Title: TG 18:1_37:2

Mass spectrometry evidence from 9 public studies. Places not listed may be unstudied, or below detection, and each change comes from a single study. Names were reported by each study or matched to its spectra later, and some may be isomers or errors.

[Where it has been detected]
* blood plasma (Homo sapiens)	3 studies
* blood serum (Homo sapiens)	1 study
* umbilical cord blood plasma (Homo sapiens)	1 study
* MCF-7 cells (Homo sapiens)	1 study
* T-47D cells (Homo sapiens)	1 study
* A549 cells (Homo sapiens)	1 study
* bone marrow-derived macrophages (Mus musculus)	1 study
* liver (Mus musculus)	1 study

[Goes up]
* acetylated LDL preload vs untreated, in bone marrow-derived macrophages from male C57BL/6J mice: 3.5× (n=4)
* TLR2 ligand (48 h) vs untreated, in bone marrow-derived macrophages from male C57BL/6J mice: 1.6× (n=4)
* TLR3 ligand (48 h) vs untreated, in bone marrow-derived macrophages from male C57BL/6J mice: 19× (n=4)
* TLR4 ligand (48 h) vs untreated, in bone marrow-derived macrophages from male C57BL/6J mice: 30× (n=4); this study has 7 more such comparisons
* TLR3 ligand (24 h) vs untreated, in bone marrow-derived macrophages differentiated in culture from C57BL/6J mice: 3× (n=4)
* TLR4 ligand (24 h) vs untreated, in bone marrow-derived macrophages differentiated in culture from C57BL/6J mice: 2× (n=4)
* TLR2 ligand (48 h) vs untreated, in bone marrow-derived macrophages differentiated in culture from C57BL/6J mice: 2× (n=4)
* TLR3 ligand (48 h) vs untreated, in bone marrow-derived macrophages differentiated in culture from C57BL/6J mice: 11× (n=4); this study has 3 more such comparisons
* TLR2 ligand (48 h) vs untreated, TRIF knockout, in bone marrow-derived macrophages from C57BL/6J mice: 2.2× (n=4)
* TLR3 ligand (48 h) vs untreated, TRIF knockout, in bone marrow-derived macrophages from C57BL/6J mice: 1.7× (n=4)
* TLR4 ligand (48 h) vs untreated, TRIF knockout, in bone marrow-derived macrophages from C57BL/6J mice: 5.9× (n=3)
* TLR2 ligand (48 h) vs untreated, in bone marrow-derived macrophages from C57BL/6J mice: 2.6× (n=4)
* TLR3 ligand (48 h) vs untreated, in bone marrow-derived macrophages from C57BL/6J mice: 23× (n=4)
* TLR4 ligand (48 h) vs untreated, in bone marrow-derived macrophages from C57BL/6J mice: 9.3× (n=4)
* TLR7 ligand (48 h) vs untreated, in bone marrow-derived macrophages from C57BL/6J mice: 8.3× (n=4); this study has 2 more such comparisons
* interferon-gamma vs untreated, in bone marrow-derived macrophages from C57BL/6J mice, wild-type: 2.4× (n=4)
* TLR3 ligand vs untreated, in bone marrow-derived macrophages from C57BL/6J mice, wild-type: 7× (n=4)
* TLR4 ligand vs untreated, in bone marrow-derived macrophages from C57BL/6J mice, wild-type: 3.3× (n=4)
* TLR4 ligand plus interferon-gamma vs untreated, in bone marrow-derived macrophages from C57BL/6J mice, wild-type: 5.4× (n=4); this study has 3 more such comparisons
* chronic 10% CCl4 vs olive oil control, in liver of adult male mice: 2.3× (n=6)
* palbociclib (200 nM, 7 days) vs DMSO, in human MCF-7 breast cancer cells: 1.7× (n=4)
* giredestrant plus palbociclib (7 days) vs DMSO, in human MCF-7 breast cancer cells: 2.7× (n=4)

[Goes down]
* giredestrant (1 nM, 7 days) vs DMSO, in human T-47D breast cancer cells: 1.7× (n=4)
* giredestrant plus palbociclib (7 days) vs DMSO, in human T-47D breast cancer cells: 3.5× (n=4)